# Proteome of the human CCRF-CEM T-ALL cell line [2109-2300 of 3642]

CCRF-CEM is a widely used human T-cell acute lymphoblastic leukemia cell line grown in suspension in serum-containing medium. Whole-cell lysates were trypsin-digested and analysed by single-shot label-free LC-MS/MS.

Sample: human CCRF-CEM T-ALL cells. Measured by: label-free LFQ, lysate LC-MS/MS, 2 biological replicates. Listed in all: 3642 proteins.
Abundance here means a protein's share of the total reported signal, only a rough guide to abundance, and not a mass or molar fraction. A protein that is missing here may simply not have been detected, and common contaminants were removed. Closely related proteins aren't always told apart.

2109. Equilibrative nucleoside transporter 1 (SLC29A1) [Q99808] [27 ppm]
2110. V-type proton ATPase subunit C 1 (ATP6V1C1) [P21283] [27 ppm]
2111. Serine/threonine-protein phosphatase PP1-gamma catalytic subunit (PPP1CC) [P36873] [27 ppm]
2112. Exosome complex component RRP43 (EXOSC8) [Q96B26] [27 ppm]
2113. Chromosome alignment-maintaining phosphoprotein 1 (CHAMP1) [Q96JM3] [27 ppm]
2114. Transducin-like enhancer protein 3 (TLE3/TLE2) [Q04726] [27 ppm]
2115. MORF4 family-associated protein 1 (MRFAP1) [Q9Y605] [27 ppm]
2116. Glutamate--cysteine ligase catalytic subunit (GCLC) [P48506] [26 ppm]
2117. Small ribosomal subunit protein uS7m (MRPS7) [Q9Y2R9] [26 ppm]
2118. Histone-lysine N-methyltransferase EHMT1 (EHMT1) [Q9H9B1] [26 ppm]
2119. Transmembrane 9 superfamily member 3 (TM9SF3) [Q9HD45] [26 ppm]
2120. Glucose-induced degradation protein 8 homolog (GID8) [Q9NWU2] [26 ppm]
2121. 5'-nucleotidase domain-containing protein 1 (NT5DC1) [Q5TFE4] [26 ppm]
2122. Protein phosphatase 1A (PPM1A) [P35813] [26 ppm]
2123. Actin-binding protein WASF2 (WASF2) [Q9Y6W5] [26 ppm]
2124. N-acetylgalactosaminyltransferase 7 (GALNT7) [Q86SF2] [26 ppm]
2125. Protein Mis18-alpha (MIS18A) [Q9NYP9] [26 ppm]
2126. NADH dehydrogenase [ubiquinone] iron-sulfur protein 8, mitochondrial (NDUFS8) [O00217] [26 ppm]
2127. Serine hydrolase RBBP9 (RBBP9) [O75884] [26 ppm]
2128. Mitochondrial import inner membrane translocase subunit Tim10 (TIMM10) [P62072] [26 ppm]
2129. Pumilio homolog 3 (PUM3) [Q15397] [26 ppm]
2130. Mitogen-activated protein kinase 3 (MAPK3/MAPK4/MAPK6) [P27361] [26 ppm]
2131. Large ribosomal subunit protein mL37 (MRPL37) [Q9BZE1] [26 ppm]
2132. Leukocyte-associated immunoglobulin-like receptor 1 (LAIR1/LAIR2) [Q6GTX8] [26 ppm]
2133. H/ACA ribonucleoprotein complex subunit 3 (NOP10) [Q9NPE3] [26 ppm]
2134. NADH dehydrogenase [ubiquinone] iron-sulfur protein 6, mitochondrial (NDUFS6) [O75380] [26 ppm]
2135. Mothers against decapentaplegic homolog 4 (SMAD4/SREBF2) [Q13485] [26 ppm]
2136. Condensin-2 complex subunit D3 (NCAPD3) [P42695] [26 ppm]
2137. Midasin (MDN1) [Q9NU22] [26 ppm]
2138. T-cell surface glycoprotein CD5 (CD5) [P06127] [26 ppm]
2139. Casein kinase I isoform alpha (CSNK1A1/CSNK1A1L) [P48729] [26 ppm]
2140. Transformation/transcription domain-associated protein (TRRAP) [Q9Y4A5] [26 ppm]
2141. UBX domain-containing protein 7 (UBXN7) [O94888] [26 ppm]
2142. Bromodomain adjacent to zinc finger domain protein 1A (BAZ1A) [Q9NRL2] [26 ppm]
2143. Presequence protease, mitochondrial (PITRM1) [Q5JRX3] [26 ppm]
2144. NIF3-like protein 1 (NIF3L1) [Q9GZT8] [26 ppm]
2145. Tetratricopeptide repeat protein 27 (TTC27) [Q6P3X3] [26 ppm]
2146. 2-oxoisovalerate dehydrogenase subunit alpha, mitochondrial (BCKDHA) [P12694] [26 ppm]
2147. Death domain-associated protein 6 (DAXX) [Q9UER7] [26 ppm]
2148. Outer mitochondrial transmembrane helix translocase (ATAD1) [Q8NBU5] [26 ppm]
2149. RNA-binding protein Musashi homolog 2 (MSI2) [Q96DH6] [26 ppm]
2150. Syntaxin-binding protein 2 (STXBP2) [Q15833] [26 ppm]
2151. Lys-63-specific deubiquitinase BRCC36 (BRCC3) [P46736] [26 ppm]
2152. NADH dehydrogenase [ubiquinone] 1 alpha subcomplex assembly factor 2 (NDUFAF2) [Q8N183] [26 ppm]
2153. Inositol monophosphatase 1 (IMPA1) [P29218] [26 ppm, detected in 1 of 2]
2154. Protein kinase C beta type (PRKCB) [P05771] [26 ppm]
2155. La-related protein 4 (LARP4) [Q71RC2] [26 ppm]
2156. General transcription factor 3C polypeptide 5 (GTF3C5) [Q9Y5Q8] [26 ppm]
2157. Succinate-semialdehyde dehydrogenase, mitochondrial (ALDH5A1) [P51649] [25 ppm]
2158. Telomere length regulation protein TEL2 homolog (TELO2) [Q9Y4R8] [25 ppm]
2159. Zinc finger protein 428 (ZNF428) [Q96B54] [25 ppm]
2160. ATP-dependent clpX-like chaperone, mitochondrial (CLPX) [O76031] [25 ppm]
2161. Endoribonuclease Dicer (DICER1) [Q9UPY3] [25 ppm]
2162. Protein IWS1 homolog (IWS1) [Q96ST2] [25 ppm]
2163. Signal peptidase complex subunit 3 (SPCS3) [P61009] [25 ppm]
2164. A-kinase anchor protein 8 (AKAP8) [O43823] [25 ppm]
2165. Rab3 GTPase-activating protein non-catalytic subunit (RAB3GAP2) [Q9H2M9] [25 ppm]
2166. Neudesin (NENF) [Q9UMX5] [25 ppm]
2167. Signal peptidase complex catalytic subunit SEC11A (SEC11A) [P67812] [25 ppm]
2168. Synaptosomal-associated protein 29 (SNAP29) [O95721] [25 ppm]
2169. Transducin beta-like protein 2 (TBL2) [Q9Y4P3] [25 ppm]
2170. Polycomb protein EED (EED) [O75530] [25 ppm]
2171. THO complex subunit 3 (THOC3) [Q96J01] [25 ppm]
2172. Thioredoxin domain-containing protein 9 (TXNDC9) [O14530] [25 ppm]
2173. Vesicle-associated membrane protein-associated protein B/C (VAPB) [O95292] [25 ppm]
2174. Probable ATP-dependent RNA helicase DDX49 (DDX49) [Q9Y6V7] [25 ppm]
2175. Large ribosomal subunit protein uL3m (MRPL3) [P09001] [25 ppm]
2176. Small ribosomal subunit protein uS9m (MRPS9) [P82933] [25 ppm]
2177. Diphthine methyl ester synthase (DPH5) [Q9H2P9] [25 ppm]
2178. Isochorismatase domain-containing protein 2 (ISOC2) [Q96AB3] [25 ppm]
2179. C-type lectin domain family 11 member A (CLEC11A) [Q9Y240] [25 ppm]
2180. General transcription factor 3C polypeptide 3 (GTF3C3) [Q9Y5Q9] [25 ppm]
2181. Coiled-coil domain-containing protein 12 (CCDC12) [Q8WUD4] [25 ppm]
2182. DNA-directed RNA polymerase II subunit RPB9 (POLR2I) [P36954] [25 ppm]
2183. Target of EGR1 protein 1 (TOE1) [Q96GM8] [25 ppm]
2184. Small ribosomal subunit protein mS34 (MRPS34) [P82930] [25 ppm]
2185. Apoptosis regulator BAX (BAX) [Q07812] [25 ppm]
2186. Zinc finger CCCH domain-containing protein 14 (ZC3H14) [Q6PJT7] [25 ppm]
2187. Exosome complex component CSL4 (EXOSC1) [Q9Y3B2] [25 ppm]
2188. ARF GTPase-activating protein GIT1 (GIT1) [Q9Y2X7] [25 ppm]
2189. Nuclear cap-binding protein subunit 2 (NCBP2) [P52298] [24 ppm]
2190. Armadillo repeat-containing protein 6 (ARMC6) [Q6NXE6] [24 ppm]
2191. Complex III assembly factor LYRM7 (LYRM7) [Q5U5X0] [24 ppm]
2192. Pirin (PIR) [O00625] [24 ppm]
2193. Aspartate--tRNA ligase, mitochondrial (DARS2) [Q6PI48] [24 ppm]
2194. FLYWCH family member 2 (FLYWCH2/FLYWCH1) [Q96CP2] [24 ppm]
2195. GPI-anchor transamidase component PIGT (PIGT) [Q969N2] [24 ppm]
2196. Phosphoserine phosphatase (PSPH) [P78330] [24 ppm]
2197. Voltage-gated potassium channel subunit beta-2 (KCNAB2/KCNAB1) [Q13303] [24 ppm]
2198. Signal recognition particle 19 kDa protein (SRP19) [P09132] [24 ppm]
2199. Oxysterol-binding protein-related protein 11 (OSBPL11) [Q9BXB4] [24 ppm]
2200. Mitochondrial disaggregase (CLPB) [Q9H078] [24 ppm]
2201. Kinetochore protein NDC80 homolog (NDC80) [O14777] [24 ppm]
2202. Gamma-adducin (ADD3) [Q9UEY8] [24 ppm]
2203. Serine/threonine-protein phosphatase 2A 56 kDa regulatory subunit gamma isoform (PPP2R5C) [Q13362] [24 ppm]
2204. Transformer-2 protein homolog alpha (TRA2A) [Q13595] [24 ppm]
2205. Carabin (TBC1D10C) [Q8IV04] [24 ppm]
2206. N-alpha-acetyltransferase 35, NatC auxiliary subunit (NAA35) [Q5VZE5] [24 ppm]
2207. Calcium/calmodulin-dependent protein kinase type II subunit gamma (CAMK2G) [Q13555] [24 ppm]
2208. Ethanolamine-phosphate cytidylyltransferase (PCYT2) [Q99447] [24 ppm]
2209. Microtubule-associated protein 1S (MAP1S) [Q66K74] [24 ppm]
2210. Small ribosomal subunit protein uS17m (MRPS17) [Q9Y2R5] [24 ppm]
2211. Putative RNA-binding protein Luc7-like 1 (LUC7L) [Q9NQ29] [24 ppm]
2212. Ribosomal biogenesis protein LAS1L (LAS1L) [Q9Y4W2] [24 ppm]
2213. Haloacid dehalogenase-like hydrolase domain-containing 5 (HDHD5) [Q9BXW7] [24 ppm]
2214. Peptidyl-prolyl cis-trans isomerase E (PPIE) [Q9UNP9] [24 ppm]
2215. Tapasin (TAPBP) [O15533] [24 ppm]
2216. Zinc finger CCCH-type with G patch domain-containing protein (ZGPAT) [Q8N5A5] [24 ppm]
2217. Transcriptional regulator QRICH1 (QRICH1) [Q2TAL8] [23 ppm]
2218. mRNA-decapping enzyme 1A (DCP1A) [Q9NPI6] [23 ppm]
2219. Transmembrane emp24 domain-containing protein 2 (TMED2) [Q15363] [23 ppm]
2220. Inverted formin-2 (INF2) [Q27J81] [23 ppm]
2221. Methylcrotonoyl-CoA carboxylase subunit alpha, mitochondrial (MCCC1) [Q96RQ3] [23 ppm]
2222. Endoribonuclease LACTB2 (LACTB2) [Q53H82] [23 ppm]
2223. Semaphorin-4D (SEMA4D) [Q92854] [23 ppm]
2224. PH-interacting protein (PHIP) [Q8WWQ0] [23 ppm]
2225. Histone H1.0 (H1-0) [P07305] [23 ppm]
2226. Elongator complex protein 2 (ELP2) [Q6IA86] [23 ppm]
2227. Negative elongation factor C/D (NELFCD) [Q8IXH7] [23 ppm]
2228. Regulator of nonsense transcripts 2 (UPF2) [Q9HAU5] [23 ppm]
2229. Acyl-coenzyme A thioesterase 1 (ACOT1/ACOT2) [Q86TX2] [23 ppm]
2230. Guanine nucleotide-binding protein subunit beta-4 (GNB4) [Q9HAV0] [23 ppm]
2231. Diphosphoinositol polyphosphate phosphohydrolase 1 (NUDT3) [O95989] [23 ppm]
2232. FHF complex subunit HOOK interacting protein 2A (FHIP2A) [Q5W0V3] [23 ppm]
2233. Transcription intermediary factor 1-alpha (TRIM24) [O15164] [23 ppm]
2234. Probable ATP-dependent RNA helicase DDX10 (DDX10) [Q13206] [23 ppm]
2235. Sorting nexin-12 (SNX12) [Q9UMY4] [23 ppm]
2236. YTH domain-containing family protein 1 (YTHDF1) [Q9BYJ9] [23 ppm]
2237. Gamma-soluble NSF attachment protein (NAPG) [Q99747] [23 ppm]
2238. GTP-binding protein Rheb (RHEB) [Q15382] [23 ppm]
2239. Ribosome biogenesis regulatory protein homolog (RRS1) [Q15050] [23 ppm]
2240. pre-mRNA 3' end processing protein WDR33 (WDR33) [Q9C0J8] [23 ppm]
2241. Haloacid dehalogenase-like hydrolase domain-containing protein 2 (HDHD2) [Q9H0R4] [23 ppm]
2242. Polynucleotide 5'-hydroxyl-kinase NOL9 (NOL9) [Q5SY16] [23 ppm]
2243. RalBP1-associated Eps domain-containing protein 1 (REPS1/REPS2) [Q96D71] [23 ppm]
2244. CDGSH iron-sulfur domain-containing protein 2 (CISD2) [Q8N5K1] [23 ppm]
2245. Pyridoxal-dependent decarboxylase domain-containing protein 1 (PDXDC1/PDXDC2P) [Q6P996] [23 ppm]
2246. Small nuclear ribonucleoprotein G (SNRPG/SNRPGP15) [P62308] [22 ppm, detected in 1 of 2]
2247. Peptide-N(4)-(N-acetyl-beta-glucosaminyl)asparagine amidase (NGLY1) [Q96IV0] [22 ppm]
2248. Mitotic spindle assembly checkpoint protein MAD2A (MAD2L1) [Q13257] [22 ppm]
2249. SCY1-like protein 2 (SCYL2) [Q6P3W7] [22 ppm]
2250. CCR4-NOT transcription complex subunit 3 (CNOT3) [O75175] [22 ppm]
2251. Nucleoporin p58/p45 (NUP58) [Q9BVL2] [22 ppm]
2252. Nibrin (NBN) [O60934] [22 ppm]
2253. Iron-responsive element-binding protein 2 (IREB2) [P48200] [22 ppm]
2254. Choline-phosphate cytidylyltransferase A (PCYT1A/PCYT1B) [P49585] [22 ppm]
2255. Nucleolar protein 11 (NOL11) [Q9H8H0] [22 ppm]
2256. B-cell CLL/lymphoma 7 protein family member A (BCL7A/BCL7B) [Q4VC05] [22 ppm]
2257. Large ribosomal subunit protein mL63 (MRPL57) [Q9BQC6] [22 ppm]
2258. Adaptin ear-binding coat-associated protein 2 (NECAP2) [Q9NVZ3] [22 ppm]
2259. Kinetochore protein Spc24 (SPC24) [Q8NBT2] [22 ppm]
2260. Delta-aminolevulinic acid dehydratase (ALAD) [P13716] [22 ppm]
2261. Tubulin-specific chaperone E (TBCE) [Q15813] [22 ppm]
2262. NADH dehydrogenase [ubiquinone] iron-sulfur protein 7, mitochondrial (NDUFS7) [O75251] [22 ppm]
2263. Protein SAAL1 (SAAL1) [Q96ER3] [22 ppm]
2264. Protein transport protein Sec24B (SEC24B) [O95487] [22 ppm]
2265. Sorting nexin-27 (SNX27) [Q96L92] [22 ppm]
2266. Mitotic checkpoint serine/threonine-protein kinase BUB1 beta (BUB1B) [O60566] [22 ppm]
2267. Protein MAK16 homolog (MAK16) [Q9BXY0] [22 ppm]
2268. Ragulator complex protein LAMTOR5 (LAMTOR5) [O43504] [22 ppm]
2269. Large ribosomal subunit protein uL11m (MRPL11) [Q9Y3B7] [22 ppm]
2270. NF-kappa-B-repressing factor (NKRF) [O15226] [22 ppm]
2271. Ribosome production factor 2 homolog (RPF2) [Q9H7B2] [22 ppm]
2272. Rabankyrin-5 (ANKFY1) [Q9P2R3] [22 ppm]
2273. Transcription elongation factor SPT4 (SUPT4H1) [P63272] [22 ppm]
2274. Signal peptidase complex subunit 1 (SPCS1) [Q9Y6A9] [22 ppm, detected in 1 of 2]
2275. Epidermal growth factor receptor substrate 15-like 1 (EPS15L1) [Q9UBC2] [22 ppm]
2276. 5'-AMP-activated protein kinase catalytic subunit alpha-1 (PRKAA1) [Q13131] [22 ppm]
2277. GPI-anchor transamidase component PIGS (PIGS) [Q96S52] [22 ppm]
2278. Gamma-taxilin (TXLNG) [Q9NUQ3] [22 ppm]
2279. NADH dehydrogenase [ubiquinone] 1 beta subcomplex subunit 4 (NDUFB4) [O95168] [22 ppm]
2280. Methylthioribulose-1-phosphate dehydratase (APIP) [Q96GX9] [22 ppm]
2281. Polycomb complex protein BMI-1 (BMI1/PCGF2) [P35226] [22 ppm]
2282. E3 ubiquitin-protein ligase Itchy homolog (ITCH/WWP1) [Q96J02] [22 ppm]
2283. Serine/threonine-protein kinase PAK 1 (PAK1) [Q13153] [21 ppm]
2284. Beta-centractin (ACTR1B) [P42025] [21 ppm]
2285. Deoxycytidylate deaminase (DCTD) [P32321] [21 ppm]
2286. Immunity-related GTPase family Q protein (IRGQ) [Q8WZA9] [21 ppm]
2287. Nucleolar protein 10 (NOL10) [Q9BSC4] [21 ppm]
2288. N-terminal kinase-like protein (SCYL1) [Q96KG9] [21 ppm]
2289. U3 small nucleolar RNA-associated protein 14 homolog A (UTP14A/UTP14C) [Q9BVJ6] [21 ppm]
2290. Protein C-ets-1 (ETS1/ETS2) [P14921] [21 ppm]
2291. E3 ubiquitin-protein ligase RAD18 (RAD18) [Q9NS91] [21 ppm]
2292. General transcription factor 3C polypeptide 1 (GTF3C1) [Q12789] [21 ppm]
2293. ATP-dependent RNA helicase DDX54 (DDX54) [Q8TDD1] [21 ppm]
2294. DCN1-like protein 1 (DCUN1D1) [Q96GG9] [21 ppm]
2295. UDP-N-acetylhexosamine pyrophosphorylase (UAP1) [Q16222] [21 ppm]
2296. RNA 3'-terminal phosphate cyclase (RTCA) [O00442] [21 ppm]
2297. Sister chromatid cohesion protein PDS5 homolog B (PDS5B) [Q9NTI5] [21 ppm]
2298. 3-hydroxyisobutyryl-CoA hydrolase, mitochondrial (HIBCH) [Q6NVY1] [21 ppm]
2299. Diacylglycerol kinase alpha (DGKA) [P23743] [21 ppm]
2300. Protein PRRC1 (PRRC1) [Q96M27] [21 ppm]